== APZ42_030246 ATP synthase subunit alpha in Daphnia magna [A0A164NWW6] ==

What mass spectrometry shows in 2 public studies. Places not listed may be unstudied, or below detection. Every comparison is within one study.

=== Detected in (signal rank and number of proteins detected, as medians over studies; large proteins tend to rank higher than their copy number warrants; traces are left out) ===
gut: rank 12 of 5000 (1 study)
whole body: rank 31 of 4400 (1 study)
whole organism: rank 42 of 2300 (1 study)